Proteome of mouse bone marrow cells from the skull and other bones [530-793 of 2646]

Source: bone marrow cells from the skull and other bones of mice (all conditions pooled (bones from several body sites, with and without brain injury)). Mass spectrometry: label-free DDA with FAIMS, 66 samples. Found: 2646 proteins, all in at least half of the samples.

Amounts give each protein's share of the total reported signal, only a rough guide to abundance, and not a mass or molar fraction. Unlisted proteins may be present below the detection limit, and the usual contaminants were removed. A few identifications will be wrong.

| Gene name | Share (ppm) | Found in |
| --- | --- | --- |
| Smc4 | 200 | 54/66 |
| Slc3a2 | 200 | 66/66 |
| Itgb1 | 200 | 66/66 |
| Copb1 | 200 | 66/66 |
| Eci1 | 200 | 66/66 |
| Rps16 | 200 | 66/66 |
| Ppp2cb | 190 | 66/66 |
| Mthfd1 | 190 | 65/66 |
| Rpl8 | 190 | 60/66 |
| Psmd11 | 190 | 65/66 |
| Grb2 | 190 | 62/66 |
| Smc3 | 190 | 61/66 |
| Arpc3 | 190 | 61/66 |
| Eif3b | 190 | 63/66 |
| Lrpprc | 190 | 66/66 |
| Mcm5 | 190 | 53/66 |
| Ddx1 | 190 | 66/66 |
| Nucb1 | 190 | 65/66 |
| Rps11 | 190 | 63/66 |
| Ap2b1 | 190 | 66/66 |
| Strn | 190 | 66/66 |
| Mcm4 | 190 | 52/66 |
| Dock2 | 190 | 55/66 |
| Psma7/Psma8 | 190 | 65/66 |
| Npepps | 190 | 66/66 |
| Ndufb9 | 190 | 65/66 |
| Mgst3 | 190 | 53/66 |
| Stat1 | 190 | 61/66 |
| Hnrnpr | 190 | 64/66 |
| Cryab | 190 | 51/66 |
| Urod | 190 | 61/66 |
| Sf3a1 | 190 | 65/66 |
| Pgm1 | 180 | 65/66 |
| Tardbp | 180 | 65/66 |
| Arhgap1 | 180 | 64/66 |
| Rpl11 | 180 | 60/66 |
| Psma3 | 180 | 66/66 |
| Cndp2 | 180 | 66/66 |
| Gsto1 | 180 | 61/66 |
| Aars1 | 180 | 62/66 |
| Selenbp1/Selenbp2 | 180 | 64/66 |
| Rpl13 | 180 | 61/66 |
| Esyt1 | 180 | 62/66 |
| Vrk1 | 180 | 51/66 |
| Top2a | 180 | 57/66 |
| Smarcc2 | 180 | 65/66 |
| Erp44 | 180 | 66/66 |
| Ndufa12 | 180 | 63/66 |
| Psma1 | 180 | 66/66 |
| Eif5 | 180 | 63/66 |
| Flnb | 180 | 66/66 |
| Myo1f | 180 | 52/66 |
| Manf | 180 | 65/66 |
| Nans | 180 | 65/66 |
| Nsf | 180 | 66/66 |
| Hp1bp3 | 170 | 66/66 |
| Rrm1 | 170 | 52/66 |
| Cad | 170 | 64/66 |
| Smarca5 | 170 | 65/66 |
| Myom2 | 170 | 40/66 |
| Hdac1 | 170 | 64/66 |
| Cox6a2 | 170 | 44/66 |
| Hexa | 170 | 61/66 |
| Xpo1 | 170 | 65/66 |
| Lamp1 | 170 | 62/66 |
| Ube2i | 170 | 60/66 |
| Esd | 170 | 65/66 |
| Pfkm | 170 | 65/66 |
| Plcg2 | 170 | 53/66 |
| Sh3bgrl3 | 170 | 65/66 |
| Trap1 | 170 | 66/66 |
| Ilk | 170 | 62/66 |
| Ptgr1 | 170 | 51/66 |
| Diaph1 | 170 | 62/66 |
| Rnh1 | 170 | 64/66 |
| Rtn3 | 170 | 64/66 |
| Tpp2 | 170 | 65/66 |
| Septin9 | 170 | 65/66 |
| Nherf1 | 170 | 62/66 |
| Ctsa | 170 | 65/66 |
| Sars1 | 160 | 66/66 |
| Hmox2 | 160 | 66/66 |
| Fga | 160 | 57/66 |
| Psmd1 | 160 | 65/66 |
| Thy1 | 160 | 63/66 |
| Csrp1 | 160 | 64/66 |
| Khdrbs1 | 160 | 61/66 |
| Hagh | 160 | 65/66 |
| Prep | 160 | 66/66 |
| Rab2a | 160 | 66/66 |
| Ckb | 160 | 66/66 |
| Lypla2 | 160 | 64/66 |
| Rbmxl1 | 160 | 65/66 |
| Serpinh1 | 160 | 61/66 |
| Ndufb7 | 160 | 60/66 |
| Acsl1 | 160 | 63/66 |
| Ranbp1 | 160 | 55/66 |
| Ddx17 | 160 | 61/66 |
| Lrp1 | 160 | 66/66 |
| Ywhaq | 160 | 62/66 |
| Ndufs6 | 160 | 58/66 |
| Lrpap1 | 160 | 65/66 |
| Gusb | 160 | 56/66 |
| Fmnl1 | 160 | 62/66 |
| Etfdh | 160 | 66/66 |
| Nasp | 160 | 50/66 |
| Dhx15 | 160 | 65/66 |
| Rpl22 | 160 | 58/66 |
| Tmem43 | 150 | 66/66 |
| Ptpa | 150 | 65/66 |
| Aldh1a1 | 150 | 64/66 |
| Glg1 | 150 | 66/66 |
| Ahsg | 150 | 50/66 |
| Ssr4 | 150 | 64/66 |
| Pgls | 150 | 62/66 |
| Elavl1 | 150 | 61/66 |
| Psmc1 | 150 | 66/66 |
| Copa | 150 | 66/66 |
| Eprs1 | 150 | 66/66 |
| Alox15 | 150 | 53/66 |
| Ap1b1 | 150 | 63/66 |
| Septin11 | 150 | 66/66 |
| Mogs | 150 | 64/66 |
| Rnpep | 150 | 65/66 |
| Rhog | 150 | 66/66 |
| Rpl21 | 150 | 57/66 |
| Msra | 150 | 62/66 |
| Cyb5r3 | 150 | 66/66 |
| Ncapd2 | 150 | 52/66 |
| Tsnax | 150 | 59/66 |
| Strap | 150 | 66/66 |
| Reep5 | 150 | 55/66 |
| Rpl9 | 150 | 65/66 |
| Elmo1 | 150 | 63/66 |
| Ndufa13 | 150 | 55/66 |
| Rcsd1 | 150 | 51/66 |
| Por | 150 | 66/66 |
| Dut | 150 | 54/66 |
| Coro1b | 150 | 66/66 |
| Atp1a2 | 150 | 48/66 |
| Pds5a | 150 | 54/66 |
| Nipsnap2 | 150 | 63/66 |
| Apex1 | 150 | 60/66 |
| Pycard | 140 | 53/66 |
| Psmd7 | 140 | 66/66 |
| Atox1 | 140 | 60/66 |
| Rpl30 | 140 | 61/66 |
| Pnkp | 140 | 52/66 |
| Ehd1 | 140 | 65/66 |
| Capg | 140 | 57/66 |
| Stk4 | 140 | 59/66 |
| Ak1 | 140 | 56/66 |
| Pde2a | 140 | 60/66 |
| Twf2 | 140 | 64/66 |
| Ear2 | 140 | 51/66 |
| Ndufb5 | 140 | 66/66 |
| Ugp2 | 140 | 66/66 |
| Chmp4b | 140 | 58/66 |
| Dbnl | 140 | 63/66 |
| Rps28 | 140 | 53/66 |
| Rab44 | 140 | 51/66 |
| Eif3h | 140 | 60/66 |
| Cmpk1 | 140 | 60/66 |
| Apobr | 140 | 52/66 |
| Ctsh | 140 | 53/66 |
| Ap2a1 | 140 | 65/66 |
| Inpp5d | 140 | 53/66 |
| Pitrm1 | 140 | 66/66 |
| Stom | 140 | 57/66 |
| Bpgm | 140 | 62/66 |
| Dock8 | 140 | 52/66 |
| Eef1b | 140 | 58/66 |
| Ppid | 140 | 61/66 |
| Niban1 | 140 | 57/66 |
| Nup210 | 140 | 61/66 |
| Fkbp3 | 140 | 62/66 |
| Oxct1 | 140 | 63/66 |
| Ranbp2 | 130 | 64/66 |
| Eif2s3x | 130 | 66/66 |
| Pc | 130 | 59/66 |
| Ehd3 | 130 | 66/66 |
| Bin2 | 130 | 53/66 |
| Ap2m1 | 130 | 66/66 |
| Cyfip2 | 130 | 66/66 |
| Aldh18a1 | 130 | 66/66 |
| Ak2 | 130 | 62/66 |
| Rab27a | 130 | 60/66 |
| Naca | 130 | 59/66 |
| Dpp3 | 130 | 61/66 |
| Mapre1 | 130 | 60/66 |
| Stfa1 | 130 | 41/66 |
| Sf3b2 | 130 | 61/66 |
| Srsf1 | 130 | 60/66 |
| Vps29 | 130 | 66/66 |
| Qars1 | 130 | 64/66 |
| Hsd17b4 | 130 | 64/66 |
| Asah1 | 130 | 66/66 |
| Dbi | 130 | 39/66 |
| Parp1 | 130 | 52/66 |
| Ndufs4 | 130 | 54/66 |
| Rars1 | 130 | 64/66 |
| Rab14 | 130 | 66/66 |
| Srrt | 130 | 55/66 |
| Col6a3 | 130 | 52/66 |
| Lman2 | 130 | 66/66 |
| Snca | 130 | 62/66 |
| Fech | 130 | 66/66 |
| Smc2 | 130 | 53/66 |
| Rac2 | 130 | 49/66 |
| Baz1b | 130 | 63/66 |
| U2af2 | 130 | 55/66 |
| Bola2 | 130 | 58/66 |
| Rtn4 | 130 | 61/66 |
| Pcmt1 | 130 | 60/66 |
| Gnao1 | 130 | 59/66 |
| Csnk2a1 | 130 | 65/66 |
| Hmox1 | 130 | 56/66 |
| Copb2 | 130 | 65/66 |
| Fhl1 | 130 | 64/66 |
| Il16 | 130 | 52/66 |
| Cab39 | 130 | 66/66 |
| Psmb6 | 130 | 66/66 |
| Nucb2 | 120 | 58/66 |
| Srl | 120 | 39/66 |
| Fen1 | 120 | 51/66 |
| Hcfc1 | 120 | 66/66 |
| Ndufab1 | 120 | 61/66 |
| Crip1 | 120 | 56/66 |
| Iars1 | 120 | 63/66 |
| Flot1 | 120 | 65/66 |
| Cyba | 120 | 42/66 |
| Carhsp1 | 120 | 52/66 |
| Hibch | 120 | 66/66 |
| Mpp1 | 120 | 65/66 |
| Ilf3 | 120 | 64/66 |
| Psmc2 | 120 | 66/66 |
| Prkcd | 120 | 63/66 |
| Metap2 | 120 | 57/66 |
| Pak2 | 120 | 62/66 |
| Acot9 | 120 | 66/66 |
| Anxa7 | 120 | 66/66 |
| Dctn2 | 120 | 66/66 |
| Mat2a | 120 | 65/66 |
| Acin1 | 120 | 65/66 |
| Bphl | 120 | 66/66 |
| Napa | 120 | 65/66 |
| Ndufa10 | 120 | 63/66 |
| Mcm7 | 120 | 52/66 |
| Pdhb | 120 | 65/66 |
| Upf1 | 120 | 66/66 |
| Ppm1g | 120 | 54/66 |
| Pafah1b1 | 120 | 65/66 |
| Aldh3b1 | 120 | 59/66 |
| Pdlim5 | 120 | 65/66 |
| Ndufb4 | 120 | 60/66 |
| H1-0 | 120 | 62/66 |
| Agl | 120 | 60/66 |
| Scp2 | 120 | 65/66 |
| Iars2 | 120 | 64/66 |
| Eif3f | 120 | 66/66 |
| Snu13 | 120 | 60/66 |
| Otub1 | 120 | 65/66 |
| Vav1 | 120 | 59/66 |
| Nop58 | 120 | 65/66 |